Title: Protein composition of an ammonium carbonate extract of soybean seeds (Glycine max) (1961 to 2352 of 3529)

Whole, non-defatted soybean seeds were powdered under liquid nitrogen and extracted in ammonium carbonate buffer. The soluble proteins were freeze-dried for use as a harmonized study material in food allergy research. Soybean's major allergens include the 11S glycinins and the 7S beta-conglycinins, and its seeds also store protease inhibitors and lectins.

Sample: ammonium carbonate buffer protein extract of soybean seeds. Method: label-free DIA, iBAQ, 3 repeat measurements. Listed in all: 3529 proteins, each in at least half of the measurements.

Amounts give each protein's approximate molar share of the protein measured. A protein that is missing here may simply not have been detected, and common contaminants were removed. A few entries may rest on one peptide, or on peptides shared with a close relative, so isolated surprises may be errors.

- LOC100781680 – 2-oxoglutarate dehydrogenase, mitochondrial | 5.8 ppm
- LOC100782820 – Malate synthase | 5.8 ppm
- LOC100799924 – Nardilysin-like | 5.8 ppm
- A0A0R0IPU2 – Peptidase M20 dimerisation domain-containing protein | 5.8 ppm
- LOC100788053 – alcohol dehydrogenase | 5.8 ppm
- I1JIE6 – Peptide N-acetyl-beta-D-glucosaminyl asparaginase amidase A N-terminal domain-containing protein | 5.8 ppm
- LOC100790443 – non-specific serine/threonine protein kinase | 5.8 ppm
- LOC100782598 – Eukaryotic translation initiation factor 3 subunit A | 5.8 ppm
- C6SYN1 – 50S ribosomal protein L31 | 5.8 ppm
- I1MRI5 – isoleucine--tRNA ligase | 5.8 ppm
- I1JIY6 – Mitochondrial fission 1 protein | 5.7 ppm
- LOC100776388 – Casein kinase II subunit alpha | 5.7 ppm
- A0A0R0H8N9 – KOW domain-containing protein | 5.7 ppm
- I1LVB6 – J domain-containing protein | 5.7 ppm
- GLYMA_08G189400 – Lipoxygenase | 5.7 ppm
- LOC100809340 – Cystatin domain-containing protein | 5.7 ppm
- A0A0R0EVZ6 – Uridine kinase | 5.7 ppm
- C6TJB3 – Nucleosome assembly protein | 5.7 ppm
- I1N3Z5 – 5-amino-6-(5-phosphoribosylamino)uracil reductase | 5.7 ppm
- LOC100790098 – Uncharacterized protein | 5.7 ppm
- C6SVB8 – 40S ribosomal protein S24 | 5.7 ppm
- A0A0R0I7G4 – CobW C-terminal domain-containing protein | 5.7 ppm
- A0A0R0J8B8 – Dienelactone hydrolase domain-containing protein | 5.6 ppm
- rpl33 – Large ribosomal subunit protein bL33c | 5.6 ppm
- LOC100804924 – Protein disulfide-isomerase | 5.6 ppm
- LOC100787973 – Cucumisin | 5.6 ppm
- LOC100806895 – Plastid lipid-associated protein/fibrillin conserved domain-containing protein | 5.6 ppm
- MS – Malate synthase | 5.5 ppm
- GLYMA_12G146100 – UspA domain-containing protein | 5.5 ppm
- I1L1K9 – Glycylpeptide N-tetradecanoyltransferase | 5.5 ppm
- LOC100809416 – Ketoreductase domain-containing protein | 5.5 ppm
- LOC100797326 – TauD/TfdA-like domain-containing protein | 5.5 ppm
- LOC100806786 – 50S ribosomal protein L3 | 5.5 ppm
- A0A0R0GFI8 – E1 ubiquitin-activating enzyme | 5.5 ppm
- I1JBF6 – ATP-dependent Clp protease proteolytic subunit | 5.5 ppm
- LOC100803823 – Uncharacterized protein | 5.5 ppm
- LOC100800280 – Dihydrolipoamide acetyltransferase component of pyruvate dehydrogenase complex | 5.5 ppm
- A8IKE1 – alanine transaminase | 5.5 ppm
- LOC100815037 – Beta-galactosidase | 5.5 ppm
- I1MLN9 – UBX domain-containing protein | 5.4 ppm
- LOC100798883 – galactinol--sucrose galactosyltransferase | 5.4 ppm
- LOC100787614 – Trafficking protein particle complex subunit 13 | 5.4 ppm
- LOC100815729 – MI domain-containing protein | 5.4 ppm
- HOP1 – Hsp70-Hsp90 organizing protein 1 | 5.4 ppm
- LOC100787970 – glucose-6-phosphate 1-epimerase | 5.4 ppm
- A0A0A8WHK7 – Expansin | 5.4 ppm
- C6SYA7 – Uncharacterized protein | 5.4 ppm
- I1K5J0 – Glutathione peroxidase | 5.4 ppm
- LOC100777522 – Beta-adaptin-like protein | 5.4 ppm
- A0A0R0JWC4 – Splicing factor U2af large subunit | 5.3 ppm
- LOC100781586 – Thioredoxin domain-containing protein | 5.3 ppm
- A0A0R0HYJ0 – acylaminoacyl-peptidase | 5.3 ppm
- K7KSQ8 – Purple acid phosphatase | 5.3 ppm
- scs1 – Putative pre-pro-subtilisin | 5.3 ppm
- LOC100819847 – Pyrophosphate--fructose 6-phosphate 1-phosphotransferase subunit alpha | 5.3 ppm
- LOC100817941 – 26S proteasome non-ATPase regulatory subunit 1 homolog | 5.3 ppm
- I1MFL0 – Uncharacterized protein | 5.3 ppm
- C6TJY4 – procollagen-proline 4-dioxygenase | 5.3 ppm
- LOC732558 – pyridoxal kinase | 5.3 ppm
- I1MZ22 – Phosphoinositide phospholipase C | 5.3 ppm
- I1ML63 – acetate--CoA ligase | 5.3 ppm
- LOC100803742 – Plastid lipid-associated protein/fibrillin conserved domain-containing protein | 5.2 ppm
- C6TDC0 – red chlorophyll catabolite reductase | 5.2 ppm
- A0A0R0GW87 – Histone H2B | 5.2 ppm
- A0A0R0IKU4 – 4a-hydroxytetrahydrobiopterin dehydratase | 5.2 ppm
- C6TNW7 – Serine/threonine-protein phosphatase | 5.2 ppm
- LOC100784480 – Peptidase S9 prolyl oligopeptidase catalytic domain-containing protein | 5.2 ppm
- I1MVK7 – NADH dehydrogenase [ubiquinone] iron-sulfur protein 4, mitochondrial | 5.2 ppm
- LOC100811399 – glycerophosphodiester phosphodiesterase | 5.2 ppm
- LOC100802927 – BRO1 domain-containing protein | 5.2 ppm
- I1M5U8 – MPN domain-containing protein | 5.2 ppm
- C6TEP8 – hydroxymethylbilane synthase | 5.2 ppm
- LOC100800847 – alpha,alpha-trehalose-phosphate synthase (UDP-forming) | 5.1 ppm
- I1LFL1 – Bifunctional inhibitor/plant lipid transfer protein/seed storage helical domain-containing protein | 5.1 ppm
- A0A0R0H5H3 – MORF/ORRM1/DAG-like MORF domain-containing protein | 5.1 ppm
- A0A0R0GCT9 – Carboxypeptidase | 5.1 ppm
- LOC100811958 – Prohibitin | 5.1 ppm
- I1K7A7 – Glyceraldehyde-3-phosphate dehydrogenase | 5.1 ppm
- I1KJW0 – Uncharacterized protein | 5.1 ppm
- LOC100791989 – Low-temperature-induced 65 kDa protein | 5.1 ppm
- LOC100815916 – ferroxidase | 5.1 ppm
- I1KAG7 – VHS domain-containing protein | 5.1 ppm
- I1JV52 – GRAM domain-containing protein | 5.1 ppm
- A0A0R4J3M6 – mitogen-activated protein kinase kinase | 5.1 ppm
- LOC100305728 – Uncharacterized protein | 5 ppm
- I1K6J1 – Glutamate--cysteine ligase | 5 ppm
- LOC100799564 – Ferredoxin thioredoxin reductase alpha chain domain-containing protein | 5 ppm
- I1L8C5 – HR-like lesion-inducer | 5 ppm
- LOC100785725 – cysteine desulfurase | 5 ppm
- I1N7B1 – HIT domain-containing protein | 5 ppm
- I1LS42 – Dihydroorotase, mitochondrial | 5 ppm
- K7K4A7 – D-2-hydroxyglutarate dehydrogenase, mitochondrial | 5 ppm
- I1LK70 – Mitochondrial ATP synthase 6 kDa subunit | 5 ppm
- C6TNG6 – MIR domain-containing protein | 5 ppm
- GLYMA_14G101900 – Transmembrane protein | 5 ppm
- C6SZF4 – Iron-binding zinc finger CDGSH type domain-containing protein | 5 ppm
- I1JJF1 – Uncharacterized protein | 5 ppm
- LOC100819916 – Ultraviolet-B receptor UVR8 | 5 ppm
- A0A0R0HMF0 – Uncharacterized protein | 5 ppm
- LOC100813135 – K Homology domain-containing protein | 5 ppm
- LOC100811995 – Uncharacterized protein | 5 ppm
- LOC100818771 – UDP-glucuronate decarboxylase | 5 ppm
- A0A0R0K3K3 – Polyadenylate-binding protein | 5 ppm
- LOC100807970 – glucose-6-phosphate 1-epimerase | 5 ppm
- I1NGB7 – WPP domain-containing protein | 5 ppm
- LOC100815285 – aspartate carbamoyltransferase | 5 ppm
- A0A0R0KAL0 – Calnexin homolog | 5 ppm
- A0A0R0FFL6 – Aspartic proteinase | 5 ppm
- LOC100777262 – Alpha/beta hydrolase fold-3 domain-containing protein | 4.9 ppm
- GLYMA_20G117100 – glutamine--tRNA ligase | 4.9 ppm
- K7KC62 – Short-chain dehydrogenase/reductase | 4.9 ppm
- I1LN94 – EngC GTPase domain-containing protein | 4.9 ppm
- C6SWC7 – Large ribosomal subunit protein uL6 N-terminal domain-containing protein | 4.9 ppm
- I1KL23 – Armadillo repeat-containing protein 6 | 4.9 ppm
- LOC100815484 – Succinate--CoA ligase | 4.9 ppm
- I1L709 – Elongation factor P | 4.9 ppm
- LOC100499725 – Glycine-rich protein | 4.9 ppm
- A0A368UI56 – Mitochondrial dicarboxylate/tricarboxylate transporter DTC | 4.9 ppm
- I1JJN9 – phosphopyruvate hydratase | 4.9 ppm
- LOC100784894 – Translation initiation factor eIF2B subunit epsilon | 4.9 ppm
- I1JX86 – anthranilate phosphoribosyltransferase | 4.9 ppm
- GR – Glutathione reductase | 4.8 ppm
- LOC100816590 – RRM domain-containing protein | 4.8 ppm
- Q39828 – Dynamin-related protein 5A | 4.8 ppm
- I1L3K8 – Damage-control phosphatase ARMT1-like metal-binding domain-containing protein | 4.8 ppm
- I1KW54 – Alpha-amylase/subtilisin inhibitor | 4.8 ppm
- A0A0R0HIX3 – LanC-like protein GCL2 | 4.8 ppm
- I1MQS2 – Uncharacterized protein | 4.8 ppm
- A0A0R0GE97 – PCI domain-containing protein | 4.8 ppm
- A0A0R0KK47 – Coatomer subunit alpha | 4.8 ppm
- C6SVB1 – VAMP-like protein YKT61 | 4.8 ppm
- I1LMN0 – Trafficking protein particle complex subunit | 4.8 ppm
- I1KM70 – C2 domain-containing protein | 4.7 ppm
- SAD2 – Acyl-[acyl-carrier-protein] desaturase | 4.7 ppm
- LOC100807342 – Glyceraldehyde-3-phosphate dehydrogenase | 4.7 ppm
- LOC100787034 – PCI domain-containing protein | 4.7 ppm
- I1JQ22 – Glucosamine 6-phosphate N-acetyltransferase | 4.7 ppm
- ALDH2B8 – aldehyde dehydrogenase (NAD(+)) | 4.7 ppm
- LOC100812958 – PCI domain-containing protein | 4.7 ppm
- GLYMA_14G058300 – Clathrin heavy chain | 4.7 ppm
- LOC100802143 – T-complex protein 1 subunit gamma | 4.7 ppm
- LOC100811514 – Aspartate aminotransferase | 4.7 ppm
- A0A0R0GWS4 – Conserved oligomeric Golgi complex subunit 3 | 4.7 ppm
- I1JFI7 – UspA domain-containing protein | 4.7 ppm
- I1MS53 – beta-ketoacyl-[acyl-carrier-protein] synthase I | 4.7 ppm
- LOC100778473 – Glutathione synthetase | 4.7 ppm
- LOC100777287 – beta-galactosidase | 4.7 ppm
- LOC100802384 – Importin N-terminal domain-containing protein | 4.6 ppm
- LOC100797897 – UDP-glucose:glycoprotein glucosyltransferase | 4.6 ppm
- A0A0R0LB39 – Uncharacterized protein | 4.6 ppm
- A1YNA0 – Acyl-[acyl-carrier-protein] desaturase | 4.6 ppm
- SODB2 – Superoxide dismutase | 4.6 ppm
- LOC100789873 – Uncharacterized protein | 4.6 ppm
- I1JEW8 – peptidylprolyl isomerase | 4.6 ppm
- LOC100811845 – Thioredoxin domain-containing protein | 4.6 ppm
- C6T9E5 – ADP/ATP translocase | 4.6 ppm
- LOC732627 – PdxS/SNZ N-terminal domain-containing protein | 4.6 ppm
- LOC100796117 – Malic enzyme | 4.6 ppm
- A0A0R0JAG1 – Catalase | 4.6 ppm
- I1K4F3 – Alpha-galactosidase | 4.5 ppm
- LOC100813919 – EndoU domain-containing protein | 4.5 ppm
- A0A0R4J2Z8 – Peptidyl-prolyl cis-trans isomerase | 4.5 ppm
- LOC100818482 – Fe2OG dioxygenase domain-containing protein | 4.5 ppm
- LOC100807128 – Beta-glucosidase | 4.5 ppm
- LOC100499687 – Bifunctional inhibitor/plant lipid transfer protein/seed storage helical domain-containing protein | 4.5 ppm
- LOC100820255 – Clathrin light chain | 4.5 ppm
- A0A0R0KSF9 – 1-(5-phosphoribosyl)-5-[(5-phosphoribosylamino)methylideneamino] imidazole-4-carboxamide isomerase HISN3, chloroplastic | 4.5 ppm
- LOC100809163 – Riboflavin synthase | 4.5 ppm
- K7MTE4 – acetyl-CoA carboxytransferase | 4.5 ppm
- LOC100306621 – Mitochondrial import inner membrane translocase subunit | 4.5 ppm
- TUBB2 – Tubulin beta-2 chain | 4.5 ppm
- LOC100527458 – E2 ubiquitin-conjugating enzyme | 4.5 ppm
- LOC100306213 – Ribosomal protein L30 ferredoxin-like fold domain-containing protein | 4.5 ppm
- A0A0R0FJ21 – Uncharacterized protein | 4.5 ppm
- A0A0R0K5D1 – Protein arginine N-methyltransferase | 4.5 ppm
- HB2 – Anaerobic nitrite reductase Hb2 | 4.5 ppm
- A0A0R0HW38 – Sec23/Sec24 trunk domain-containing protein | 4.5 ppm
- A0A0R0GX77 – UspA domain-containing protein | 4.5 ppm
- HDT2 – C2H2-type domain-containing protein | 4.5 ppm
- LOC100804363 – Ornithine cyclodeaminase | 4.4 ppm
- LOC100814183 – acetylglutamate kinase | 4.4 ppm
- I1J9Y8 – Aminomethyltransferase folate-binding domain-containing protein | 4.4 ppm
- I1N8K4 – HIT domain-containing protein | 4.4 ppm
- PEPC17 – phosphoenolpyruvate carboxylase | 4.4 ppm
- LOC100305648 – Signal peptidase complex subunit 2 | 4.4 ppm
- LOC100807083 – Glucosidase 2 subunit beta | 4.3 ppm
- LOC100803008 – Uncharacterized protein | 4.3 ppm
- LOC100801575 – Adenylosuccinate lyase | 4.3 ppm
- LOC100804928 – Choline kinase N-terminal domain-containing protein | 4.3 ppm
- I1K1C9 – Serine-threonine kinase receptor-associated protein | 4.3 ppm
- GLYMA_10G013400 – Vacuolar protein sorting-associated protein 51 homolog | 4.3 ppm
- GLYMA_04G082300 – Tocopherol cyclase | 4.3 ppm
- A0A0R4J3Q4 – Protein phosphatase 1 regulatory subunit pprA | 4.3 ppm
- LOC100813299 – MHD1 domain-containing protein | 4.3 ppm
- LOC100797508 – Coatomer subunit beta' | 4.3 ppm
- LOC100790574 – glutamate-1-semialdehyde 2,1-aminomutase | 4.3 ppm
- loxB2 – Lipoxygenase | 4.3 ppm
- LOC100816539 – Ig-like domain-containing protein | 4.3 ppm
- LOC112999960 – RNA helicase | 4.3 ppm
- LOC100788988 – Peptidase C1A papain C-terminal domain-containing protein | 4.3 ppm
- LOC100802449 – Uncharacterized protein | 4.3 ppm
- I1LP68 – Bet v I/Major latex protein domain-containing protein | 4.2 ppm
- LOC100783137 – AAA+ ATPase domain-containing protein | 4.2 ppm
- A0A0R0FU79 – MPN domain-containing protein | 4.2 ppm
- LOC100812169 – soluble epoxide hydrolase | 4.2 ppm
- I1KUX8 – Ribosomal eL28/Mak16 domain-containing protein | 4.2 ppm
- A0A0R0I896 – HMA domain-containing protein | 4.2 ppm
- A0A0R0FVR5 – PUM-HD domain-containing protein | 4.2 ppm
- LOC100782562 – N-acetyltransferase domain-containing protein | 4.1 ppm
- LOC100792657 – NADP-dependent oxidoreductase domain-containing protein | 4.1 ppm
- LOC100787373 – Suppressor of forked domain-containing protein | 4.1 ppm
- I1J8V4 – U1 small nuclear ribonucleoprotein 70 kDa | 4.1 ppm
- LOC100779465 – AP complex subunit sigma | 4.1 ppm
- I1K974 – Uncharacterized protein | 4.1 ppm
- I1JQZ6 – Peptidase C1A papain C-terminal domain-containing protein | 4.1 ppm
- G7YZH4 – Multiple inositol polyphosphate phosphatase 1 | 4.1 ppm
- LOC100782540 – SEC7 domain-containing protein | 4.1 ppm
- LOC100790246 – Glycine-rich protein | 4.1 ppm
- I1KSP9 – ACT domain-containing protein | 4.1 ppm
- LOC100819759 – Glycine-rich protein | 4.1 ppm
- A0A368UHN4 – FAS1 domain-containing protein | 4.1 ppm
- A0A0R4J4F2 – Ras-related protein RHN1 | 4 ppm
- LOC100797023 – fructokinase | 4 ppm
- A0A0R0K692 – Glucose-1-phosphate adenylyltransferase | 4 ppm
- LOC100775844 – Fructose-bisphosphate aldolase | 4 ppm
- GLYMA_14G055200 – Ataxin-2 C-terminal domain-containing protein | 4 ppm
- A0A0R0HFK6 – Thioredoxin domain-containing protein | 4 ppm
- FTRC – Ferredoxin-thioredoxin reductase catalytic chain, chloroplastic | 4 ppm
- C6T2U5 – HR-like lesion-inducer | 4 ppm
- I1JRM7 – EF-hand domain-containing protein | 4 ppm
- LOC100777962 – Biotin carboxyl carrier protein of acetyl-CoA carboxylase | 4 ppm
- C6TBQ2 – Complex III subunit 9 | 4 ppm
- LOC100778173 – non-specific serine/threonine protein kinase | 4 ppm
- LOC100794850 – Calponin-homology (CH) domain-containing protein | 4 ppm
- A0A0R0FFH5 – Glucose-6-phosphate 1-dehydrogenase | 4 ppm
- LOC100777576 – RING-type E3 ubiquitin transferase | 4 ppm
- A0A0R0FH91 – histone deacetylase | 4 ppm
- A0A0R4J467 – Uncharacterized protein | 4 ppm
- I1LY02 – Serine aminopeptidase S33 domain-containing protein | 3.9 ppm
- LOC100806389 – Uncharacterized protein | 3.9 ppm
- LOC100780183 – TOG domain-containing protein | 3.9 ppm
- A0A0R0K1G0 – EF-hand domain-containing protein | 3.9 ppm
- I1JC12 – AP-1 complex subunit gamma | 3.9 ppm
- K7KMG0 – UDP-glucose 6-dehydrogenase | 3.9 ppm
- C6SXG5 – Succinate dehydrogenase subunit 6, mitochondrial | 3.9 ppm
- LOC100816176 – RNA helicase | 3.9 ppm
- LOC100812919 – NAB domain-containing protein | 3.9 ppm
- GS1GAMMA2 – Glutamine synthetase | 3.9 ppm
- LOC100802887 – Lipoxygenase | 3.9 ppm
- I1LL18 – ABC transporter domain-containing protein | 3.9 ppm
- C6TNM5 – Uncharacterized protein | 3.9 ppm
- I1JSC6 – Large ribosomal subunit protein uL3c | 3.9 ppm
- I1J6S1 – DFDF domain-containing protein | 3.9 ppm
- NANMT1 – Nicotinate N-methyltransferase 1 | 3.9 ppm
- IDH1 – Isocitrate dehydrogenase [NADP] | 3.9 ppm
- C6T8L7 – ATP synthase subunit gamma, mitochondrial | 3.8 ppm
- I1JTW0 – NADH:ubiquinone oxidoreductase-like 20kDa subunit domain-containing protein | 3.8 ppm
- LOC100801609 – Ornithine aminotransferase | 3.8 ppm
- I1J5H1 – Serine/threonine-protein phosphatase | 3.8 ppm
- LOC100801562 – RRM domain-containing protein | 3.8 ppm
- I1KI59 – Mitogen-activated protein kinase | 3.8 ppm
- LOC100790764 – Sulfite reductase [ferredoxin], chloroplastic | 3.8 ppm
- I1K7S9 – Glycoside hydrolase 123 catalytic domain-containing protein | 3.8 ppm
- cob – Cytochrome b | 3.8 ppm
- C6T8D3 – COP9 signalosome complex subunit 8 | 3.8 ppm
- I1KKQ1 – Allene oxide synthase, chloroplastic-like | 3.8 ppm
- F9W2W3 – 1,4-alpha-glucan-branching enzyme 1, chloroplastic/amyloplastic | 3.8 ppm
- LOC100782805 – Transcription factor Pur-alpha 1 | 3.8 ppm
- LOC100306661 – Uncharacterized protein | 3.8 ppm
- rpl23-A – Large ribosomal subunit protein uL23cz/uL23cy | 3.8 ppm
- K7M844 – PX domain-containing protein | 3.8 ppm
- LOC100499849 – Prefoldin subunit 4 | 3.8 ppm
- I1LYP7 – NAD-dependent epimerase/dehydratase domain-containing protein | 3.8 ppm
- C6T5S4 – Glucosamine 6-phosphate N-acetyltransferase | 3.8 ppm
- LOC100807126 – Phosphoribulokinase | 3.7 ppm
- I1LAH8 – AMMECR1 domain-containing protein | 3.7 ppm
- LOC100820115 – EGF-like domain-containing protein | 3.7 ppm
- I1LJX8 – Ras-related protein Rab11C | 3.7 ppm
- I1ML28 – H/ACA ribonucleoprotein complex subunit | 3.7 ppm
- LOX1.4 – Seed linoleate 9S-lipoxygenase | 3.7 ppm
- LOC100500032 – ATP synthase subunit d, mitochondrial | 3.7 ppm
- LOC100812354 – Cystathionine beta-lyase, chloroplastic | 3.7 ppm
- LOC100781622 – Proteasome activator subunit 4 | 3.7 ppm
- LOC100816316 – RanBD1 domain-containing protein | 3.7 ppm
- LOC100794269 – Peptidase A1 domain-containing protein | 3.7 ppm
- cctd – T-complex protein 1 subunit delta | 3.7 ppm
- LOC100805630 – Pathogen-related protein-like | 3.7 ppm
- K7K1F9 – Protein kinase family protein | 3.7 ppm
- I1M4Y9 – Uncharacterized protein | 3.7 ppm
- A0A0R0IB53 – NAD(P)-binding domain-containing protein | 3.6 ppm
- A0A0R0EQG6 – Pyruvate kinase | 3.6 ppm
- C6TF22 – Actin-related protein 7 | 3.6 ppm
- LOC100818572 – phosphoribosylformylglycinamidine synthase | 3.6 ppm
- LOC100791930 – Ribosomal RNA-processing protein 40 | 3.6 ppm
- LOC100797694 – Pentacotripeptide-repeat region of PRORP domain-containing protein | 3.6 ppm
- I1N791 – RRM domain-containing protein | 3.6 ppm
- I1LVR2 – glycerol-1-phosphatase | 3.6 ppm
- I1M4P9 – Enoyl-[acyl-carrier-protein] reductase, mitochondrial | 3.6 ppm
- LOC100794318 – Carboxypeptidase | 3.6 ppm
- LOC100783567 – Small ribosomal subunit protein cS22 | 3.6 ppm
- LOC100818953 – SEC1 family transport protein SLY1 | 3.6 ppm
- C6SWJ2 – Prefoldin subunit 3 | 3.6 ppm
- I1LPJ8 – Enoyl-[acyl-carrier-protein] reductase | 3.6 ppm
- LOC100799931 – Purple acid phosphatase | 3.6 ppm
- A0A0R0H2I0 – Membrane-associated 30 kDa protein, chloroplastic | 3.6 ppm
- LOC100808837 – NEDD8-activating enzyme E1 catalytic subunit | 3.5 ppm
- GLYMA_02G273400 – Glycosyltransferase | 3.5 ppm
- LOC100800509 – Aminomethyltransferase | 3.5 ppm
- I1LWH3 – procollagen-proline 4-dioxygenase | 3.5 ppm
- A0A0R0H4D9 – Uncharacterized protein | 3.5 ppm
- LOC100814793 – BRISC and BRCA1-A complex member 2 | 3.5 ppm
- A0A0R0ILS3 – Complex III subunit II | 3.5 ppm
- C6SXF5 – DNA-directed RNA polymerase subunit | 3.5 ppm
- I1NBX9 – ATP-dependent Clp protease proteolytic subunit | 3.5 ppm
- I1LMU3 – S1 motif domain-containing protein | 3.5 ppm
- Q9ARI1 – Lipoxygenase | 3.5 ppm
- A0A0R0KHH6 – Uncharacterized protein | 3.4 ppm
- LOC100779312 – glutamine--fructose-6-phosphate transaminase (isomerizing) | 3.4 ppm
- LOC100777078 – 26S proteasome non-ATPase regulatory subunit 2 homolog | 3.4 ppm
- LOC100802369 – Complex 1 LYR protein domain-containing protein | 3.4 ppm
- LOC100807982 – Fe2OG dioxygenase domain-containing protein | 3.4 ppm
- LOC100305570 – Uncharacterized protein | 3.4 ppm
- LOC100818386 – UBX domain-containing protein | 3.4 ppm
- LOC100777060 – leucine--tRNA ligase | 3.4 ppm
- A0A0R0ID39 – Thioredoxin domain-containing protein | 3.4 ppm
- I1K0L3 – Monocopper oxidase-like protein SKU5 | 3.4 ppm
- LOC100797018 – Peptidase A1 domain-containing protein | 3.4 ppm
- I1LE09 – Uncharacterized protein | 3.4 ppm
- I1KPH2 – V-type proton ATPase subunit E | 3.4 ppm
- LOC100792852 – Pectinesterase | 3.4 ppm
- C6TI82 – Methyltransferase | 3.4 ppm
- I1K0W1 – ATP-dependent Clp protease proteolytic subunit | 3.4 ppm
- LOC100811968 – Translin | 3.4 ppm
- A0A0R0G1M5 – Secondary thiamine-phosphate synthase enzyme | 3.4 ppm
- I1KLQ4 – GB1/RHD3-type G domain-containing protein | 3.4 ppm
- LOC100804055 – Endoglucanase | 3.4 ppm
- I1MNV0 – Superoxide dismutase | 3.4 ppm
- I1KA77 – YbaK/aminoacyl-tRNA synthetase-associated domain-containing protein | 3.3 ppm
- I1MYX8 – SNAP18 protein | 3.3 ppm
- I1KBE3 – DNA/RNA-binding protein Alba-like domain-containing protein | 3.3 ppm, seen in 2 of 3
- A0A0R4J5M7 – Uncharacterized protein | 3.3 ppm
- GLYMA_08G252600 – Auxin transport protein BIG | 3.3 ppm
- A0A0R0K694 – NAD(P)H-hydrate epimerase | 3.3 ppm
- LOC100802084 – Transmembrane 9 superfamily member | 3.3 ppm
- I1MU67 – CTLH domain-containing protein | 3.3 ppm
- A8IKE5 – Alanine aminotransferase 2 | 3.2 ppm
- LOC100775953 – Acyl-CoA-binding domain-containing protein | 3.2 ppm
- LOC100801614 – Signal recognition particle 19 kDa protein | 3.2 ppm
- I1JB05 – C2 domain-containing protein | 3.2 ppm
- C6SZ10 – Isochorismatase-like domain-containing protein | 3.2 ppm
- I1JI28 – Folylpolyglutamate synthase | 3.2 ppm
- LOC100804162 – Aspartate aminotransferase | 3.2 ppm
- LOC100779640 – Purple acid phosphatase | 3.2 ppm
- LOC100805491 – Cullin-4 | 3.2 ppm
- I1KHT0 – RRM domain-containing protein | 3.2 ppm
- LOC100782692 – Ribonuclease | 3.2 ppm
- I1JGU2 – 5'-deoxynucleotidase | 3.2 ppm
- A0A411P320 – Isoflavone synthase | 3.2 ppm
- LOC100789764 – Phospho-2-dehydro-3-deoxyheptonate aldolase | 3.2 ppm
- I1JBG2 – Cytochrome c oxidase subunit 5C | 3.2 ppm
- GLYMA_U043500 – H15 domain-containing protein | 3.2 ppm
- A0A0R4J5K2 – Ferredoxin--NADP reductase, chloroplastic | 3.2 ppm
- I1LWE3 – Uncharacterized protein | 3.2 ppm
- LOC100820546 – Chaperonin CPN60-2, mitochondrial | 3.2 ppm
- LOC100792620 – Pyridine nucleotide-disulfide oxidoreductase domain-containing protein 2 | 3.2 ppm
- I1M253 – Stress-related protein | 3.2 ppm
- LOC100778492 – Subtilisin-like protease | 3.1 ppm
- A0A368UIA0 – MGS-like domain-containing protein | 3.1 ppm
- LOC100301904 – Long-chain-fatty-acid--CoA ligase | 3.1 ppm
- LOC100527748 – Ubiquitin-fold modifier-conjugating enzyme 1 | 3.1 ppm
- LOC100777103 – adenine phosphoribosyltransferase | 3.1 ppm
- GLYMA_14G040200 – non-specific serine/threonine protein kinase | 3.1 ppm
- LOC100808771 – D-3-phosphoglycerate dehydrogenase | 3.1 ppm
- I1JB64 – NADH-ubiquinone oxidoreductase 51kDa subunit iron-sulphur binding domain-containing protein | 3.1 ppm
- TIL' – Temperature-induced lipocalin | 3.1 ppm
- LOC100795532 – FGGY carbohydrate kinase domain-containing protein | 3.1 ppm
- I1LMC1 – RRM domain-containing protein | 3.1 ppm
- C6T2G9 – Thioredoxin domain-containing protein | 3.1 ppm
- LOC100814875 – Eukaryotic translation initiation factor 5B | 3.1 ppm
- LOC100800241 – COP9 signalosome complex subunit 3 | 3.1 ppm
- I1L5B3 – Uncharacterized protein | 3.1 ppm
- C6SX26 – Bowman-Birk serine protease inhibitors family domain-containing protein | 3.1 ppm
- GLYMA_09G278600 – VHS domain-containing protein | 3.1 ppm
- LOC100783725 – Uncharacterized protein | 3.1 ppm
- A0A0R0FL69 – Uncharacterized protein | 3.1 ppm
- LOC100778569 – Large ribosomal subunit protein uL18c | 3.1 ppm, seen in 2 of 3
- LOC100306124 – Single-stranded DNA-binding protein | 3.1 ppm
- LOC100813342 – Ribosomal protein L30 ferredoxin-like fold domain-containing protein | 3.1 ppm
- LOC100306335 – 60S ribosomal protein L31 | 3.1 ppm
- I1KNE8 – L-ascorbate oxidase | 3 ppm
- accD – Acetyl-coenzyme A carboxylase carboxyl transferase subunit beta, chloroplastic | 3 ppm
- A0A0R0ENR6 – G3BP-like protein | 3 ppm